# CHLRE_17g734300v5 AIG1-type G domain-containing protein in Chlamydomonas reinhardtii

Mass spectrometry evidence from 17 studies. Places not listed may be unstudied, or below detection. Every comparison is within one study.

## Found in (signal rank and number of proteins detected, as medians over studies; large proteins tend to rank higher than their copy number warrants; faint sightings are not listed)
  cultured cells — no. 990 of 2700 (14 studies, middle half 930 to 1100)

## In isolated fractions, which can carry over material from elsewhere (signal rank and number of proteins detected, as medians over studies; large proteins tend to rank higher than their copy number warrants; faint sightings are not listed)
  cultured cells, membranes — no. 200 of 1800 (1 study)
  cultured cells, thylakoid membranes — no. 240 of 1300 (1 study)
  cultured cells, thylakoids — no. 620 of 2200 (1 study)